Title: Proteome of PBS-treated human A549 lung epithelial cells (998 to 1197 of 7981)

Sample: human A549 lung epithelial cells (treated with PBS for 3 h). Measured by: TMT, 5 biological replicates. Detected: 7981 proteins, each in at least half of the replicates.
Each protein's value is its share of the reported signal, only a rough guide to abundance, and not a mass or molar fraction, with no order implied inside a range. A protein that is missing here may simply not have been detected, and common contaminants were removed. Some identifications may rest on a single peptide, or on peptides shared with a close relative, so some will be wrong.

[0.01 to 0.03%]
- A5D8V9 [0.546172084130019]
- A6H8W7 [0.155379353493222]
- A6NLD4 [0.807691730331055]
- A8K7C3 [0.674679747722495]
- A8K9D9 [0.837114232706069]
- ATP-binding cassette sub-family C member 2 (ABCC2) [Q92887]
- ATP-binding cassette sub-family F member 1 (ABCF1) [Q8NE71]
- Medium-chain specific acyl-CoA dehydrogenase, mitochondrial (ACADM) [P11310]
- Golgi resident protein GCP60 (ACBD3) [Q9H3P7]
- Alkyldihydroxyacetonephosphate synthase, peroxisomal (AGPS) [O00116]
- A-kinase anchor protein 1, mitochondrial (AKAP1) [Q92667]
- A-kinase anchor protein 8-like (AKAP8L) [Q9ULX6]
- CD166 antigen (ALCAM) [Q13740]
- THO complex subunit 4 (ALYREF) [Q86V81]
- AP-1 complex subunit gamma-1 (AP1G1) [O43747]
- AP-2 complex subunit alpha-1 (AP2A1) [O95782]
- AP-3 complex subunit delta-1 (AP3D1) [O14617]
- DNA repair nuclease/redox regulator APEX1 (APEX1) [P27695]
- Apoptosis inhibitor 5 (API5) [Q9BZZ5]
- Adenine phosphoribosyltransferase (APRT) [P07741]
- ADP-ribosylation factor 3 (ARF3) [P61204]
- V-type proton ATPase catalytic subunit A (ATP6V1A) [P38606]
- Ataxin-10 (ATXN10) [Q9UBB4]
- B1AHA4 [0.754240806319804]
- B2R5Y6 [0.822531611872754]
- B2RCP5 [0.955928271652041]
- B3KU06 [0.543474258740227]
- B4DDX5 [0.942776770899808]
- B4DJP7 [0.757034032126327]
- B5LY68 [0.949817672523555]
- BAR/IMD domain-containing adapter protein 2 (BAIAP2) [Q9UQB8]
- Branched-chain-amino-acid aminotransferase, cytosolic (BCAT1) [P54687]
- Splicing factor C9orf78 (C9orf78) [Q9NZ63]
- Calcium/calmodulin-dependent protein kinase type II subunit delta (CAMK2D) [Q13557]
- Chromobox protein homolog 1 (CBX1) [P83916]
- PAT complex subunit CCDC47 (CCDC47) [Q96A33]
- Coiled-coil domain-containing protein 86 (CCDC86) [Q9H6F5]
- CDK5 regulatory subunit-associated protein 3 (CDK5RAP3) [Q96JB5]
- CCAAT/enhancer-binding protein zeta (CEBPZ) [Q03701]
- Claspin (CLSPN) [Q9HAW4]
- Calponin-3 (CNN3) [Q15417]
- 2',3'-cyclic-nucleotide 3'-phosphodiesterase (CNP) [P09543]
- Complexin-2 (CPLX2) [Q6PUV4]
- Cleavage and polyadenylation specificity factor subunit 2 (CPSF2) [Q9P2I0]
- Cleavage and polyadenylation specificity factor subunit 6 (CPSF6) [Q16630]
- Adapter molecule crk (CRK) [P46108]
- RNA polymerase-associated protein CTR9 homolog (CTR9) [Q6PD62]
- N(G),N(G)-dimethylarginine dimethylaminohydrolase 1 (DDAH1) [O94760]
- 2,4-dienoyl-CoA reductase [(3E)-enoyl-CoA-producing], mitochondrial (DECR1) [Q16698]
- Protein DEK (DEK) [P35659]
- Dihydrofolate reductase (DHFR) [P00374]
- ATP-dependent RNA helicase DHX29 (DHX29) [Q7Z478]
- Pre-mRNA-splicing factor ATP-dependent RNA helicase PRP16 (DHX38) [Q92620]
- Exosome complex exonuclease RRP44 (DIS3) [Q9Y2L1]
- DNA methyltransferase 1-associated protein 1 (DMAP1) [Q9NPF5]
- DnaJ homolog subfamily C member 8 (DNAJC8) [O75937]
- Cytoplasmic dynein 1 intermediate chain 2 (DYNC1I2) [Q13409]
- E5RJU0 [0.898175784288307]
- Eukaryotic translation initiation factor 2A (EIF2A) [Q9BY44]
- Eukaryotic translation initiation factor 2 subunit 3 (EIF2S3) [P41091]
- Epoxide hydrolase 1 (EPHX1) [P07099]
- S-formylglutathione hydrolase (ESD) [P10768]
- Protocadherin Fat 1 (FAT1) [Q14517]
- NADPH:adrenodoxin oxidoreductase, mitochondrial (FDXR) [P22570]
- Flap endonuclease 1 (FEN1) [P39748]
- RNA-binding protein FXR1 (FXR1) [P51114]
- Polypeptide N-acetylgalactosaminyltransferase 2 (GALNT2) [Q10471]
- Golgi-specific brefeldin A-resistance guanine nucleotide exchange factor 1 (GBF1) [Q92538]
- DNA replication complex GINS protein PSF3 (GINS3) [Q9BRX5]
- Golgi apparatus protein 1 (GLG1) [Q92896]
- Guanine nucleotide-binding protein-like 3-like protein (GNL3L) [Q9NVN8]
- Glucosamine-6-phosphate deaminase 1 (GNPDA1) [P46926]
- Glycerol-3-phosphate dehydrogenase, mitochondrial (GPD2) [P43304]
- Gephyrin (GPHN) [Q9NQX3]
- Glutamate-rich WD repeat-containing protein 1 (GRWD1) [Q9BQ67]
- General transcription factor IIF subunit 1 (GTF2F1) [P35269]
- General transcription factor 3C polypeptide 1 (GTF3C1) [Q12789]
- 3-hydroxyisobutyryl-CoA hydrolase, mitochondrial (HIBCH) [Q6NVY1]
- Hexokinase HKDC1 (HKDC1) [Q2TB90]
- Porphobilinogen deaminase (HMBS) [P08397]
- hsa:10849 [0.962206005321171]
- hsa:11214 [0.708376815603818]
- hsa:327 [0.347041790062521]
- hsa:54439 [0.908799172912897]
- hsa:54927 [0.697485761911377]
- hsa:56992 [0.50384788817075]
- hsa:6742 [0.674594336977853]
- hsa:7461 [0.447134282178218]
- hsa:80142 [0.58053263858735]
- hsa:80230 [0.090665993436001]
- Heat shock 70 kDa protein 14 (HSPA14) [Q0VDF9]
- Protein HTATIP2 (HTATIP2) [Q9BUP3]
- Scaffold protein ILK (ILK) [Q13418]
- Importin-7 (IPO7) [O95373]
- Importin-9 (IPO9) [Q96P70]
- IST1 homolog (IST1) [P53990]
- Kinesin-like protein KIF23 (KIF23) [Q02241]
- Kinesin-like protein KIF2A (KIF2A) [O00139]
- Chromosome-associated kinesin KIF4A (KIF4A) [O95239]
- Importin subunit alpha-1 (KPNA2) [P52292]
- La-related protein 7 (LARP7) [Q4G0J3]
- Cell growth-regulating nucleolar protein (LYAR) [Q9NX58]
- Mitotic spindle assembly checkpoint protein MAD1 (MAD1L1) [Q9Y6D9]
- Mitogen-activated protein kinase 1 (MAPK1) [P28482]
- Mediator of RNA polymerase II transcription subunit 1 (MED1) [Q15648]
- Methionine aminopeptidase 2 (METAP2) [P50579]
- N(6)-adenosine-methyltransferase catalytic subunit METTL3 (METTL3) [Q86U44]
- Small ribosomal subunit protein mS31 (MRPS31) [Q92665]
- Myocardin-related transcription factor B (MRTFB) [Q9ULH7]
- mRNA turnover protein 4 homolog (MRTO4) [Q9UKD2]
- Bifunctional methylenetetrahydrofolate dehydrogenase/cyclohydrolase, mitochondrial (MTHFD2) [P13995]
- Myelin expression factor 2 (MYEF2) [Q9P2K5]
- Myosin regulatory light chain 12B (MYL12B) [O14950]
- N-alpha-acetyltransferase 50 (NAA50) [Q9GZZ1]
- Gamma-soluble NSF attachment protein (NAPG) [Q99747]
- NADH dehydrogenase [ubiquinone] flavoprotein 2, mitochondrial (NDUFV2) [P19404]
- Nuclear speckle splicing regulatory protein 1 (NSRP1) [Q9H0G5]
- Nucleoporin Nup37 (NUP37) [Q8NFH4]
- Nucleoporin p54 (NUP54) [Q7Z3B4]
- Palladin (PALLD) [Q8WX93]
- Bifunctional 3'-phosphoadenosine 5'-phosphosulfate synthase 1 (PAPSS1) [O43252]
- Bifunctional 3'-phosphoadenosine 5'-phosphosulfate synthase 2 (PAPSS2) [O95340]
- Pyruvate carboxylase, mitochondrial (PC) [P11498]
- 28 kDa heat- and acid-stable phosphoprotein (PDAP1) [Q13442]
- ATP-dependent 6-phosphofructokinase, muscle type (PFKM) [P08237]
- 6-phosphogluconolactonase (PGLS) [O95336]
- Membrane-associated progesterone receptor component 1 (PGRMC1) [O00264]
- Polyhomeotic-like protein 2 (PHC2) [Q8IXK0]
- Serine/threonine-protein kinase N2 (PKN2) [Q16513]
- Plakophilin-3 (PKP3) [Q9Y446]
- Protein POF1B (POF1B) [Q8WVV4]
- Polymerase delta-interacting protein 3 (POLDIP3) [Q9BY77]
- DNA-directed RNA polymerase I subunit RPA1 (POLR1A) [O95602]
- NADPH--cytochrome P450 reductase (POR) [P16435]
- Peptidyl-prolyl cis-trans isomerase H (PPIH) [O43447]
- Serine/threonine-protein phosphatase 1 regulatory subunit 10 (PPP1R10) [Q96QC0]
- Prolyl endopeptidase (PREP) [P48147]
- Protein arginine N-methyltransferase 5 (PRMT5) [O14744]
- Serine/threonine-protein kinase PRP4 homolog (PRP4K) [Q13523]
- U4/U6 small nuclear ribonucleoprotein Prp3 (PRPF3) [O43395]
- U4/U6 small nuclear ribonucleoprotein Prp4 (PRPF4) [O43172]
- Proteasome subunit alpha type-6 (PSMA6) [P60900]
- Proteasome subunit beta type-7 (PSMB7) [Q99436]
- 26S proteasome non-ATPase regulatory subunit 12 (PSMD12) [O00232]
- Proteasome activator complex subunit 2 (PSME2) [Q9UL46]
- Prostaglandin E synthase 3 (PTGES3) [Q15185]
- Focal adhesion kinase 1 (PTK2) [Q05397]
- Tyrosine-protein phosphatase non-receptor type 1 (PTPN1) [P18031]
- Tyrosine-protein phosphatase non-receptor type 11 (PTPN11) [Q06124]
- Pseudouridylate synthase 7 homolog (PUS7) [Q96PZ0]
- Rab3 GTPase-activating protein non-catalytic subunit (RAB3GAP2) [Q9H2M9]
- UV excision repair protein RAD23 homolog A (RAD23A) [P54725]
- RNA-binding protein Raly (RALY) [Q9UKM9]
- Histone-binding protein RBBP7 (RBBP7) [Q16576]
- Probable RNA-binding protein 19 (RBM19) [Q9Y4C8]
- Reticulocalbin-2 (RCN2) [Q14257]
- REST corepressor 1 (RCOR1) [Q9UKL0]
- mRNA cap guanine-N(7) methyltransferase (RNMT) [O43148]
- Large ribosomal subunit protein eL20 (RPL18A) [Q02543]
- Large ribosomal subunit protein eL27 (RPL27) [P61353]
- Large ribosomal subunit protein eL28 (RPL28) [P46779]
- Large ribosomal subunit protein eL31 (RPL31) [P62899]
- Large ribosomal subunit protein uL2 (RPL8) [P62917]
- Large ribosomal subunit protein uL6 (RPL9) [P32969]
- Small ribosomal subunit protein eS24 (RPS24) [P62847]
- Small ribosomal subunit protein uS7 (RPS5) [P46782]
- Ras suppressor protein 1 (RSU1) [Q15404]
- Protein S100-A11 (S100A11) [P31949]
- Serine--tRNA ligase, cytoplasmic (SARS1) [P49591]
- Spliceosome associated factor 3, U4/U6 recycling protein (SART3) [Q15020]
- Secernin-1 (SCRN1) [Q12765]
- Endophilin-A2 (SH3GL1) [Q99961]
- Solute carrier family 25 member 3 (SLC25A3) [Q00325]
- ADP/ATP translocase 3 (SLC25A6) [P12236]
- SWI/SNF-related matrix-associated actin-dependent regulator of chromatin subfamily A member 1 (SMARCA1) [P28370]
- U2 small nuclear ribonucleoprotein A' (SNRPA1) [P09661]
- Small nuclear ribonucleoprotein Sm D2 (SNRPD2) [P62316]
- Sequestosome-1 (SQSTM1) [Q13501]
- Signal recognition particle 9 kDa protein (SRP9) [P49458]
- Serine/arginine-rich splicing factor 3 (SRSF3) [P84103]
- Serine/threonine-protein kinase 10 (STK10) [O94804]
- Striatin (STRN) [O43815]
- Succinate--CoA ligase [ADP-forming] subunit beta, mitochondrial (SUCLA2) [Q9P2R7]
- Succinate--CoA ligase [ADP/GDP-forming] subunit alpha, mitochondrial (SUCLG1) [P53597]
- Synergin gamma (SYNRG) [Q9UMZ2]
- Tubulin-specific chaperone A (TBCA) [O75347]
- Protein-glutamine gamma-glutamyltransferase 2 (TGM2) [P21980]
- THO complex subunit 3 (THOC3) [Q96J01]
- Thimet oligopeptidase (THOP1) [P52888]
- Mitochondrial import inner membrane translocase subunit TIM44 (TIMM44) [O43615]
- DNA topoisomerase 2-beta (TOP2B) [Q02880]
- E3 ubiquitin-protein ligase TRIP12 (TRIP12) [Q14669]
- Tumor susceptibility gene 101 protein (TSG101) [Q99816]
- Twinfilin-2 (TWF2) [Q6IBS0]
- U2 snRNP-associated SURP motif-containing protein (U2SURP) [O15042]
- SUMO-conjugating enzyme UBC9 (UBE2I) [P63279]
- Ubiquitin-conjugating enzyme E2 T (UBE2T) [Q9NPD8]
- E3 UFM1-protein ligase 1 (UFL1) [O94874]
- Vasodilator-stimulated phosphoprotein (VASP) [P50552]
- Zinc finger CCCH-type antiviral protein 1 (ZC3HAV1) [Q7Z2W4]